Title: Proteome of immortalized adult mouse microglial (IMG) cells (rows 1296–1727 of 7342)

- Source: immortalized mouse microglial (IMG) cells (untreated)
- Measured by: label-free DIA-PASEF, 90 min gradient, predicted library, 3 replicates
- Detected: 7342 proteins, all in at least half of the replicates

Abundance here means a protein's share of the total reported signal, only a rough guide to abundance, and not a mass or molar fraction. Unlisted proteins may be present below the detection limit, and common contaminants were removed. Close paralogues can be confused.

Structural maintenance of chromosomes protein 1A (Smc1a): 0.015%; Cytochrome c oxidase subunit 6C (Cox6c): 0.015%; Processing of precursor 1, ribonuclease P/MRP family, (S. cerevisiae) (Pop1): 0.015%; RNA helicase (Ddx23): 0.015%; Splicing factor 3B subunit 2 (Sf3b2): 0.015%; Protein flightless-1 homolog (Flii): 0.015%; tRNA (34-2'-O)-methyltransferase regulator WDR6 (Wdr6): 0.015%; DNA-directed RNA polymerase II subunit RPB2 (Polr2b): 0.015%; Splicing factor 3A subunit 3 (Sf3a3): 0.015%; Serine/threonine-protein phosphatase PP1-gamma catalytic subunit (Ppp1cc): 0.015%; Tetratricopeptide repeat protein 1 (Ttc1): 0.015%; Tripeptidyl-peptidase 1 (Tpp1): 0.015%; Protein unc-93 homolog B1 (Unc93b1): 0.015%; VPS35 endosomal protein-sorting factor-like (Vps35l): 0.015%.
Hydroxymethylglutaryl-CoA lyase, mitochondrial (Hmgcl): 0.015%; ADP-ribosylation factor-like protein 3 (Arl3): 0.015%; Sister chromatid cohesion protein PDS5 homolog B (Pds5b): 0.015%; Histone H1.0 (H1-0): 0.015%; Enoyl-[acyl-carrier-protein] reductase, mitochondrial (Mecr): 0.015%; Synaptobrevin homolog YKT6 (Ykt6): 0.015%; Interferon-induced transmembrane protein 3 (Ifitm3): 0.015%; Growth factor receptor-bound protein 2 (Grb2): 0.015%; Dolichyl-phosphate beta-glucosyltransferase (Alg5): 0.015%; Inosine triphosphate pyrophosphatase (Itpa): 0.015%; Large neutral amino acids transporter small subunit 1 (Slc7a5): 0.015%; Transient receptor potential cation channel subfamily V member 2 (Trpv2): 0.015%; DNA-directed RNA polymerase II subunit RPB3 (Polr2c): 0.015%; Iron-sulfur clusters transporter ABCB7, mitochondrial (Abcb7): 0.015%.
Programmed cell death protein 6 (Pdcd6): 0.015%; Ras suppressor protein 1 (Rsu1): 0.015%; Plastin-3 (Pls3): 0.015%; Paraspeckle component 1 (Pspc1): 0.015%; Dolichyl-diphosphooligosaccharide--protein glycosyltransferase subunit STT3B (Stt3b): 0.015%; Protein MEMO1 (Memo1): 0.015%; General transcription factor IIF subunit 2 (Gtf2f2): 0.015%; Coatomer subunit gamma-2 (Copg2): 0.015%; Procollagen galactosyltransferase 1 (Colgalt1): 0.015%; Zinc finger protein 638 (Zfp638): 0.015%; Tapasin (Tapbp): 0.015%; 5'-3' exonuclease PLD3 (Pld3): 0.015%; Glyoxylate reductase/hydroxypyruvate reductase (Grhpr): 0.015%; Nucleoporin SEH1 (Seh1l): 0.015%.
NADH dehydrogenase [ubiquinone] iron-sulfur protein 7, mitochondrial (Ndufs7): 0.015%; Proteasome activator complex subunit 3 (Psme3): 0.015%; Nucleoporin NUP35 (Nup35): 0.015%; Microtubule-associated protein 4 (Map4): 0.015%; Glycogen phosphorylase, brain form (Pygb): 0.015%; U4/U6 small nuclear ribonucleoprotein Prp3 (Prpf3): 0.015%; Ras-related protein Rap-2c (Rap2c): 0.015%; Recombining binding protein suppressor of hairless (Rbpj): 0.015%; Transmembrane p24-trafficking protein 7 (Tmed7): 0.015%; Tyrosine-protein kinase SYK (Syk): 0.015%; Muscleblind-like protein 2 (Mbnl2): 0.015%; Nucleolar protein 14 (Nop14): 0.015%; Casein kinase II subunit beta (Csnk2b): 0.015%; Probable phospholipid-transporting ATPase IIB (Atp9b): 0.015%.
Microfibrillar-associated protein 1A (Mfap1a/Mfap1b): 0.015%; Nucleolar GTP-binding protein 2 (Gnl2): 0.015%; Guanine nucleotide-exchange factor SEC12 (Preb): 0.015%; Plexin-B2 (Plxnb2): 0.015%; RNA-binding protein 28 (Rbm28): 0.015%; p21-activated protein kinase-interacting protein 1 (Pak1ip1): 0.015%; Sepiapterin reductase (Spr): 0.015%; Adenylosuccinate lyase (Adsl): 0.015%; Endoplasmic reticulum transmembrane helix translocase (Atp13a1): 0.015%; Host cell factor 1 (Hcfc1): 0.014%; Endoplasmic reticulum-Golgi intermediate compartment protein 1 (Ergic1): 0.014%; Protein phosphatase 1 regulatory subunit 7 (Ppp1r7): 0.014%; Dynamin-2 (Dnm2): 0.014%; Histone H2A type 2-B (H2ac21): 0.014%.
Septin-9 (Septin9): 0.014%; Serine/threonine-protein phosphatase 6 catalytic subunit (Ppp6c): 0.014%; Amidophosphoribosyltransferase (Ppat): 0.014%; Translocation protein SEC63 homolog (Sec63): 0.014%; ER membrane protein complex subunit 1 (Emc1): 0.014%; NADH dehydrogenase [ubiquinone] 1 alpha subcomplex assembly factor 2 (Ndufaf2): 0.014%; Ras-related protein Rab-8A (Rab8a): 0.014%; NADH dehydrogenase [ubiquinone] 1 alpha subcomplex subunit 13 (Ndufa13): 0.014%; Myosin regulatory light chain 12B (Myl12b): 0.014%; TBC1 domain family member 15 (Tbc1d15): 0.014%; Retinol dehydrogenase 11 (Rdh11): 0.014%; Calcium load-activated calcium channel (Tmco1): 0.014%; Importin subunit alpha-5 (Kpna1): 0.014%; Pre-mRNA-processing factor 6 (Prpf6): 0.014%.
Nucleolysin TIAR (Tial1): 0.014%; Nardilysin (Nrdc): 0.014%; Tuberin (Tsc2): 0.014%; Methionine adenosyltransferase 2 subunit beta (Mat2b): 0.014%; Phosphatidylinositol 3,4,5-trisphosphate 5-phosphatase 1 (Inpp5d): 0.014%; Microphthalmia-associated transcription factor (Mitf): 0.014%; Large ribosomal subunit protein bL9m (Mrpl9): 0.014%; Cation-independent mannose-6-phosphate receptor (Igf2r): 0.014%; BOS complex subunit NCLN (Ncln): 0.014%; WD40 repeat-containing protein SMU1 (Smu1): 0.014%; Ceramide synthase 6 (Cers6): 0.014%; N-acetylgalactosamine kinase (Galk2): 0.014%; AMP deaminase 2 (Ampd2): 0.014%; Mannose-1-phosphate guanylyltransferase catalytic subunit beta (Gmppb): 0.014%.
2',5'-phosphodiesterase 12 (Pde12): 0.014%; Protein PRRC2C (Prrc2c): 0.014%; Protein Red (Ik): 0.014%; ATP synthase F(0) complex subunit g, mitochondrial (Atp5mg): 0.014%; Protein NipSnap homolog 3B (Nipsnap3b): 0.014%; Tyrosine-protein phosphatase non-receptor type 1 (Ptpn1): 0.014%; AP-3 complex subunit beta-1 (Ap3b1): 0.014%; 26S proteasome regulatory subunit 6B (Psmc4): 0.014%; Clathrin light chain B (Cltb): 0.014%; U6 snRNA-associated Sm-like protein LSm4 (Lsm4): 0.014%; Proteasome assembly chaperone 2 (Psmg2): 0.014%; RNA-binding protein PNO1 (Pno1): 0.014%; Exosome complex component RRP40 (Exosc3): 0.014%; Eukaryotic translation initiation factor 2 subunit 3, Y-linked (Eif2s3y): 0.014%.
Choline transporter-like protein 2 (Slc44a2): 0.014%; GTP-binding protein Rheb (Rheb): 0.014%; Tubulin-folding cofactor B (Tbcb): 0.014%; BolA-like protein 2 (Bola2): 0.014%; Oligosaccharyltransferase complex subunit OSTC (Ostc): 0.014%; Large ribosomal subunit protein P1 (Rplp1): 0.014%; WD repeat-containing protein 82 (Wdr82): 0.014%; Something about silencing protein 10 (Utp3): 0.014%; Nucleolar protein 6 (Nol6): 0.014%; Structural maintenance of chromosomes protein 4 (Smc4): 0.014%; Far upstream element (FUSE)-binding protein 3 (Fubp3): 0.014%; Double-strand-break repair protein rad21 homolog (Rad21): 0.014%; Ubiquitin-protein ligase E3A (Ube3a): 0.014%; Periodic tryptophan protein 1 homolog (Pwp1): 0.014%.
SWI/SNF complex subunit SMARCC2 (Smarcc2): 0.014%; Glycine amidinotransferase, mitochondrial (Gatm): 0.014%; Glutamine synthetase (Glul): 0.014%; Ras-related protein Rab-31 (Rab31): 0.014%; Nucleolar protein 10 (Nol10): 0.014%; eIF5-mimic protein 1 (Bzw2): 0.014%; Small ribosomal subunit protein mS33 (Mrps33): 0.014%; Isoaspartyl peptidase/L-asparaginase (Asrgl1): 0.014%; Polynucleotide 5'-hydroxyl-kinase NOL9 (Nol9): 0.014%; Phosphatidylinositol transfer protein beta isoform (Pitpnb): 0.014%; CCAAT/enhancer-binding protein zeta (Cebpz): 0.014%; Ubiquitin carboxyl-terminal hydrolase 7 (Usp7): 0.014%; Ras-related protein Rab-10 (Rab10): 0.014%; Transportin-3 (Tnpo3): 0.014%.
RNA-binding protein 25 (Rbm25): 0.014%; EH domain-containing protein 1 (Ehd1): 0.014%; Ribosomal protein S6 kinase alpha-1 (Rps6ka1): 0.014%; Serine and arginine-rich-splicing factor 11 (Srsf11): 0.014%; TAF15 RNA polymerase II, TATA box binding protein (TBP)-associated factor (Taf15): 0.014%; Vam6/Vps39-like protein (Vps39): 0.014%; Copine-3 (Cpne3): 0.014%; Protein AATF (Aatf): 0.014%; General transcription factor II-I (Gtf2i): 0.014%; La-related protein 4 (Larp4): 0.014%; DNA mismatch repair protein Msh2 (Msh2): 0.014%; Superkiller complex protein 8 (Skic8): 0.014%; NFU1 iron-sulfur cluster scaffold homolog, mitochondrial (Nfu1): 0.014%; Proteasome activator complex subunit 2 (Psme2): 0.014%.
26S proteasome non-ATPase regulatory subunit 5 (Psmd5): 0.014%; Enhancer of mRNA-decapping protein 4 (Edc4): 0.014%; Prostaglandin reductase 2 (Ptgr2): 0.014%; Inositol monophosphatase 2 (Impa2): 0.014%; RNA helicase aquarius (Aqr): 0.014%; NADH-cytochrome b5 reductase 1 (Cyb5r1): 0.014%; SWI/SNF-related matrix-associated actin-dependent regulator of chromatin subfamily D member 2 (Smarcd2): 0.013%; Secretory carrier-associated membrane protein 3 (Scamp3): 0.013%; Aspartyl aminopeptidase (Dnpep): 0.013%; Nucleolar transcription factor 1 (Ubtf): 0.013%; Cytoplasmic dynein 1 intermediate chain 2 (Dync1i2): 0.013%; Probable ribosome biogenesis protein RLP24 (Rsl24d1): 0.013%; Endoplasmic reticulum resident protein 44 (Erp44): 0.013%; Mitochondrial import inner membrane translocase subunit Tim17-A (Timm17a): 0.013%.
Cullin-2 (Cul2): 0.013%; CD82 antigen (Cd82): 0.013%; Destrin (Dstn): 0.013%; Probable ATP-dependent RNA helicase DDX41 (Ddx41): 0.013%; Ras-related protein Rab-21 (Rab21): 0.013%; ATP-dependent DNA/RNA helicase DHX36 (Dhx36): 0.013%; Dolichyl-diphosphooligosaccharide--protein glycosyltransferase subunit MAGT1 (Magt1): 0.013%; Acyl-coenzyme A thioesterase 2, mitochondrial (Acot2): 0.013%; Pre-mRNA-splicing factor 38B (Prpf38b): 0.013%; Metal cation symporter ZIP8 (Slc39a8): 0.013%; Exosome complex component RRP43 (Exosc8): 0.013%; Rab3 GTPase-activating protein non-catalytic subunit (Rab3gap2): 0.013%; Enolase-phosphatase E1 (Enoph1): 0.013%; Protein HTATIP2 (Htatip2): 0.013%.
Bromodomain-containing protein 2 (Brd2): 0.013%; DNA ligase 1 (Lig1): 0.013%; Signal recognition particle receptor subunit alpha (Srpra): 0.013%; Acyl-coenzyme A thioesterase 9, mitochondrial (Acot9): 0.013%; Eukaryotic translation initiation factor 5 (Eif5): 0.013%; COP9 signalosome complex subunit 3 (Cops3): 0.013%; Phosphatidylinositol 5-phosphate 4-kinase type-2 alpha (Pip4k2a): 0.013%; Mesencephalic astrocyte-derived neurotrophic factor (Manf): 0.013%; WD repeat-containing protein 3 (Wdr3): 0.013%; Large ribosomal subunit protein mL45 (Mrpl45): 0.013%; La-related protein 7 (Larp7): 0.013%; Protein FAM136A (Fam136a): 0.013%; Unconventional myosin-If (Myo1f): 0.013%; Transcriptional activator protein Pur-alpha (Pura): 0.013%.
Protein disulfide isomerase Creld2 (Creld2): 0.013%; Interferon-inducible protein AIM2 (Aim2): 0.013%; Cathepsin K (Ctsk): 0.013%; Small glutamine-rich tetratricopeptide repeat-containing protein alpha (Sgta): 0.013%; Peptidyl-prolyl cis-trans isomerase F, mitochondrial (Ppif): 0.013%; Ubiquitin-fold modifier 1 (Ufm1): 0.013%; Alpha-N-acetylglucosaminidase (Naglu): 0.013%; Eukaryotic translation initiation factor 1A (Eif1a): 0.013%; Condensin complex subunit 2 (Ncaph): 0.013%; Transcription elongation regulator 1 (Tcerg1): 0.013%; Kinesin-like protein KIFC1 (Kifc1): 0.013%; Lysosomal acid glucosylceramidase (Gba1): 0.013%; Signal recognition particle 14 kDa protein (Srp14): 0.013%; Lys-63-specific deubiquitinase BRCC36 (Brcc3): 0.013%.
Thioredoxin reductase 2, mitochondrial (Txnrd2): 0.013%; Adaptin ear-binding coat-associated protein 2 (Necap2): 0.013%; RRP15-like protein (Rrp15): 0.013%; Proliferation marker protein Ki-67 (Mki67): 0.013%; AP-3 complex subunit mu-1 (Ap3m1): 0.013%; Small ribosomal subunit protein mS39 (Ptcd3): 0.013%; Alpha-ketoglutarate dehydrogenase component 4 (Kgd4): 0.013%; Catechol O-methyltransferase (Comt): 0.013%; Zinc phosphodiesterase ELAC protein 2 (Elac2): 0.013%; Ribosomal RNA small subunit methyltransferase NEP1 (Emg1): 0.013%; Erlin-1 (Erlin1): 0.013%; Small ribosomal subunit protein mS22 (Mrps22): 0.013%; Rotatin (Rttn): 0.013%; Signal recognition particle subunit SRP68 (Srp68): 0.013%.
NADH dehydrogenase [ubiquinone] iron-sulfur protein 8, mitochondrial (Ndufs8): 0.013%; Zinc finger protein ZPR1 (Zpr1): 0.013%; Thioredoxin domain-containing protein 12 (Txndc12): 0.013%; Ras GTPase-activating protein-binding protein 2 (G3bp2): 0.013%; HCLS1-associated protein X-1 (Hax1): 0.013%; Calpain-2 catalytic subunit (Capn2): 0.013%; Alpha-soluble NSF attachment protein (Napa): 0.013%; 14-3-3 protein theta (Ywhaq): 0.013%; Endoplasmic reticulum aminopeptidase 1 (Erap1): 0.013%; Mitochondrial adenyl nucleotide antiporter SLC25A25 (Slc25a25): 0.013%; Methylsterol monooxygenase 1 (Msmo1): 0.013%; AP-3 complex subunit delta-1 (Ap3d1): 0.013%; DNA topoisomerase 2-beta (Top2b): 0.013%; Proteasome subunit beta type-10 (Psmb10): 0.013%.
HEAT repeat-containing protein 6 (Heatr6): 0.013%; Importin subunit alpha-3 (Kpna4): 0.013%; DDB1- and CUL4-associated factor 13 (Dcaf13): 0.013%; COP9 signalosome complex subunit 2 (Cops2): 0.013%; Serine/threonine-protein phosphatase 5 (Ppp5c): 0.013%; Nuclear cap-binding protein subunit 1 (Ncbp1): 0.013%; U4/U6.U5 tri-snRNP-associated protein 1 (Sart1): 0.013%; Active regulator of SIRT1 (Rps19bp1): 0.013%; Density-regulated protein (Denr): 0.013%; DNA-directed RNA polymerases I, II, and III subunit RPABC1 (Polr2e): 0.013%; Insulin-like growth factor 2 mRNA-binding protein 3 (Igf2bp3): 0.013%; Mitochondrial disaggregase (Clpb): 0.013%; Serine palmitoyltransferase 1 (Sptlc1): 0.013%; Glycerol-3-phosphate dehydrogenase, mitochondrial (Gpd2): 0.013%.
Tensin-3 (Tns3): 0.013%; U3 small nucleolar RNA-associated protein 25 homolog (Utp25): 0.013%; Splicing factor 45 (Rbm17): 0.013%; High mobility group nucleosome-binding domain-containing protein 5 (Hmgn5): 0.013%; Sec24-related gene family, member C (S. cerevisiae) (Sec24c): 0.012%; SWI/SNF-related matrix-associated actin-dependent regulator of chromatin subfamily E member 1 (Smarce1): 0.012%; Angio-associated migratory protein (Aamp): 0.012%; AP-1 complex subunit gamma-1 (Ap1g1): 0.012%; Methylosome subunit pICln (Clns1a): 0.012%; Very long-chain specific acyl-CoA dehydrogenase, mitochondrial (Acadvl): 0.012%; Myeloid-associated differentiation marker (Myadm): 0.012%; D-beta-hydroxybutyrate dehydrogenase, mitochondrial (Bdh1): 0.012%; Calcium/calmodulin-dependent protein kinase type II subunit delta (Camk2d): 0.012%; Notchless protein homolog 1 (Nle1): 0.012%.
High affinity cationic amino acid transporter 1 (Slc7a1): 0.012%; Major facilitator superfamily domain-containing protein 10 (Mfsd10): 0.012%; U6 snRNA-associated Sm-like protein LSm6 (Lsm6): 0.012%; GrpE protein homolog 1, mitochondrial (Grpel1): 0.012%; Transmembrane protein 106A (Tmem106a): 0.012%; Dehydrogenase/reductase SDR family member 4 (Dhrs4): 0.012%; Serine beta-lactamase-like protein LACTB, mitochondrial (Lactb): 0.012%; MICOS complex subunit Mic26 (Apoo): 0.012%; Acidic leucine-rich nuclear phosphoprotein 32 family member E (Anp32e): 0.012%; Beta-mannosidase (Manba): 0.012%; STE20-like serine/threonine-protein kinase (Slk): 0.012%; Sentrin-specific protease 3 (Senp3): 0.012%; High mobility group protein B3 (Hmgb3): 0.012%; ESF1 homolog (Esf1): 0.012%.
UDP-N-acetylglucosamine--peptide N-acetylglucosaminyltransferase 110 kDa subunit (Ogt): 0.012%; Solute carrier family 2, facilitated glucose transporter member 1 (Slc2a1): 0.012%; Protein O-GlcNAcase (Oga): 0.012%; Transcriptional repressor p66 alpha (Gatad2a): 0.012%; Ribosomal RNA-processing protein 7 homolog A (Rrp7a): 0.012%; Cytochrome P450 20A1 (Cyp20a1): 0.012%; Nuclear ubiquitous casein and cyclin-dependent kinase substrate 1 (Nucks1): 0.012%; Acyl-CoA 6-desaturase (Fads2): 0.012%; NADH dehydrogenase [ubiquinone] iron-sulfur protein 4, mitochondrial (Ndufs4): 0.012%; Craniofacial development protein 1 (Cfdp1): 0.012%; Fragile X messenger ribonucleoprotein 1 (Fmr1): 0.012%; Eukaryotic translation initiation factor 2B, subunit 3 (Eif2b3): 0.012%; Scaffold attachment factor B2 (Safb2): 0.012%; Endoplasmic reticulum-Golgi intermediate compartment protein 3 (Ergic3): 0.012%.
Porphobilinogen deaminase (Hmbs): 0.012%; Hydroxymethylglutaryl-CoA synthase, cytoplasmic (Hmgcs1): 0.012%; Zinc finger CCCH domain-containing protein 11A (Zc3h11a): 0.012%; MICOS complex subunit Mic19 (Chchd3): 0.012%; Ubiquilin-1 (Ubqln1): 0.012%; Suppressor of SWI4 1 homolog (Ppan): 0.012%; Hepatocyte growth factor-regulated tyrosine kinase substrate (Hgs): 0.012%; 26S proteasome non-ATPase regulatory subunit 9 (Psmd9): 0.012%; Isovaleryl-CoA dehydrogenase, mitochondrial (Ivd): 0.012%; Ubiquitin-like modifier-activating enzyme ATG7 (Atg7): 0.012%; Signal peptidase complex catalytic subunit SEC11A (Sec11a): 0.012%; Exosome complex component RRP45 (Exosc9): 0.012%; Growth hormone-inducible transmembrane protein (Ghitm): 0.012%; U5 small nuclear ribonucleoprotein 40 kDa protein (Snrnp40): 0.012%.
Small acidic protein (Smap): 0.012%; Inorganic pyrophosphatase 2, mitochondrial (Ppa2): 0.012%; Deoxynucleotidyltransferase terminal-interacting protein 2 (Dnttip2): 0.012%; Cell cycle and apoptosis regulator protein 2 (Ccar2): 0.012%; WD repeat-containing protein 46 (Wdr46): 0.012%; Dipeptidyl peptidase 2 (Dpp7): 0.012%; Interleukin enhancer-binding factor 2 (Ilf2): 0.012%; Lysosomal alpha-mannosidase (Man2b1): 0.012%; Ubiquitin recognition factor in ER-associated degradation protein 1 (Ufd1): 0.012%; Spectrin beta chain, non-erythrocytic 1 (Sptbn1): 0.012%; Glucosamine-6-phosphate deaminase 1 (Gnpda1): 0.012%; Protein SDA1 homolog (Sdad1): 0.012%; Pre-mRNA-processing factor 17 (Cdc40): 0.012%; Nuclear RNA export factor 1 (Nxf1): 0.012%.
ER membrane protein complex subunit 2 (Emc2): 0.012%; H/ACA ribonucleoprotein complex subunit 3 (Nop10): 0.012%; Acyl-CoA-binding protein (Dbi): 0.012%; tRNA (guanine(37)-N(1))-methyltransferase (Trmt5): 0.012%; Cyclin-G-associated kinase (Gak): 0.012%; Active breakpoint cluster region-related protein (Abr): 0.012%; U3 small nucleolar ribonucleoprotein protein IMP4 (Imp4): 0.012%; CUGBP Elav-like family member 1 (Celf1): 0.012%; Zinc finger CCCH domain-containing protein 15 (Zc3h15): 0.012%; Actin nucleation-promoting factor WAS (Was): 0.012%; NudC domain-containing protein 1 (Nudcd1): 0.012%; Diphosphomevalonate decarboxylase (Mvd): 0.012%; Glutamate-rich WD repeat-containing protein 1 (Grwd1): 0.012%; Rho GTPase-activating protein 45 (Arhgap45): 0.012%.
Heme oxygenase 2 (Hmox2): 0.012%; DNA topoisomerase 2-alpha (Top2a): 0.012%; eEF1A lysine and N-terminal methyltransferase (Mettl13): 0.012%; CCA tRNA nucleotidyltransferase 1, mitochondrial (Trnt1): 0.012%; cAMP-dependent protein kinase type II-alpha regulatory subunit (Prkar2a): 0.012%; Tetratricopeptide repeat protein 27 (Ttc27): 0.012%; Serine/arginine-rich splicing factor 4 (Srsf4): 0.012%; Sorting nexin-3 (Snx3): 0.012%; E3 ubiquitin-protein ligase HUWE1 (Huwe1): 0.012%; WD repeat-containing protein 75 (Wdr75): 0.012%; D-dopachrome decarboxylase (Ddt): 0.012%; TFG protein (Tfg): 0.011%; Beta-galactosidase (Glb1): 0.011%; ATP-dependent RNA helicase DDX42 (Ddx42): 0.011%.
Ubiquitin-associated protein 2-like (Ubap2l): 0.011%; Phosphatidylinositol-binding clathrin assembly protein (Picalm): 0.011%; Protein KRI1 homolog (Kri1): 0.011%; HEAT repeat-containing protein 3 (Heatr3): 0.011%; DnaJ homolog subfamily C member 3 (Dnajc3): 0.011%; Acyl-protein thioesterase 2 (Lypla2): 0.011%; Legumain (Lgmn): 0.011%; Pleckstrin homology domain-containing family O member 2 (Plekho2): 0.011%; Pseudouridylate synthase 1 homolog (Pus1): 0.011%; Deoxyuridine 5'-triphosphate nucleotidohydrolase (Dut): 0.011%; Sorbitol dehydrogenase (Sord): 0.011%; Ubiquitin carboxyl-terminal hydrolase MINDY-1 (Mindy1): 0.011%; Signal recognition particle subunit SRP54 (Srp54): 0.011%; Zinc finger CCHC domain-containing protein 8 (Zcchc8): 0.011%.
Lanosterol synthase (Lss): 0.011%; Ubiquitin-associated protein 2 (Ubap2): 0.011%; Formin-like protein 1 (Fmnl1): 0.011%; Translation initiation factor eIF2B subunit alpha (Eif2b1): 0.011%; ER membrane protein complex subunit 3 (Emc3): 0.011%; Arginine and glutamate-rich protein 1 (Arglu1): 0.011%; Rho guanine nucleotide exchange factor 1 (Arhgef1): 0.011%; COP9 signalosome complex subunit 1 (Gps1): 0.011%; NADH-ubiquinone oxidoreductase chain 4 (Mtnd4): 0.011%; Hematopoietic prostaglandin D synthase (Hpgds): 0.011%; Pyruvate dehydrogenase protein X component, mitochondrial (Pdhx): 0.011%; Receptor-interacting serine/threonine-protein kinase 1 (Ripk1): 0.011%; Oxysterol-binding protein 1 (Osbp): 0.011%; Chromatin target of PRMT1 protein (Chtop): 0.011%.
Golgi reassembly-stacking protein 2 (Gorasp2): 0.011%; Protein MIX23 (Mix23): 0.011%; Large ribosomal subunit protein uL14m (Mrpl14): 0.011%; Heat shock 70 kDa protein 14 (Hspa14): 0.011%; THO complex subunit 3 (Thoc3): 0.011%; Inositol 1,4,5-triphosphate receptor associated 2 (Irag2): 0.011%; Serum paraoxonase/lactonase 3 (Pon3): 0.011%; DNA (cytosine-5)-methyltransferase 3A (Dnmt3a): 0.011%; Protein Aster-B (Gramd1b): 0.011%; Translocon-associated protein subunit gamma (Ssr3): 0.011%; Cytosolic Fe-S cluster assembly factor NUBP2 (Nubp2): 0.011%; Dehydrogenase/reductase SDR family member 7B (Dhrs7b): 0.011%; Beta-catenin-like protein 1 (Ctnnbl1): 0.011%; Deaminated glutathione amidase (Nit1): 0.011%.
Protein EVI2B (Evi2b): 0.011%; DNA-directed RNA polymerase II subunit RPB7 (Polr2g): 0.011%; ATP-dependent RNA helicase DDX24 (Ddx24): 0.011%; Serine/threonine-protein phosphatase 2A activator (Ptpa): 0.011%; Nuclear pore complex protein Nup133 (Nup133): 0.011%; Small ribosomal subunit protein uS11m (Mrps11): 0.011%; C-terminal-binding protein 2 (Ctbp2): 0.011%; COMM domain-containing protein 6 (Commd6): 0.011%; Nuclear pore complex protein Nup153 (Nup153): 0.011%; DnaJ homolog subfamily C member 8 (Dnajc8): 0.011%; Dynactin subunit 2 (Dctn2): 0.011%; Propionyl-CoA carboxylase alpha chain, mitochondrial (Pcca): 0.011%; Large ribosomal subunit protein bL19m (Mrpl19): 0.011%; ATP synthase F(0) complex subunit 8 (Mtatp8): 0.011%.
Lymphocyte-specific protein 1 (Lsp1): 0.011%; Nuclear pore complex protein Nup88 (Nup88): 0.011%; SWI/SNF-related matrix-associated actin-dependent regulator of chromatin subfamily B member 1 (Smarcb1): 0.011%; 3-beta-hydroxysteroid-Delta(8),Delta(7)-isomerase (Ebp): 0.011%; DNA-dependent protein kinase catalytic subunit (Prkdc): 0.011%; Exportin-T (Xpot): 0.011%; Protein FRG1 (Frg1): 0.011%; WD repeat-containing protein 26 (Wdr26): 0.011%; Misshapen-like kinase 1 (Mink1): 0.011%; DNA-directed RNA polymerases I, II, and III subunit RPABC3 (Polr2h): 0.011%; tRNA (guanine-N(7)-)-methyltransferase (Mettl1): 0.011%; Cytokine-like nuclear factor N-PAC (Glyr1): 0.011%; Cytosolic purine 5'-nucleotidase (Nt5c2): 0.011%; E3 ubiquitin-protein ligase PPP1R11 (Ppp1r11): 0.011%.
Sorting nexin-9 (Snx9): 0.011%; Unconventional myosin-Ic (Myo1c): 0.011%; Cleavage and polyadenylation specificity factor subunit 3 (Cpsf3): 0.011%; Periodic tryptophan protein 2 homolog (Pwp2): 0.011%; Inverted formin-2 (Inf2): 0.011%; Phosphopentomutase (Pgm2): 0.011%; Beta-arrestin-1 (Arrb1): 0.011%; U6 snRNA-associated Sm-like protein LSm2 (Lsm2): 0.011%; U2 snRNP-associated SURP motif-containing protein (U2surp): 0.011%; U3 small nucleolar RNA-associated protein 4 homolog (Utp4): 0.011%; Serine/threonine-protein phosphatase 2A catalytic subunit alpha isoform (Ppp2ca): 0.011%; Vesicle-associated membrane protein 8 (Vamp8): 0.011%.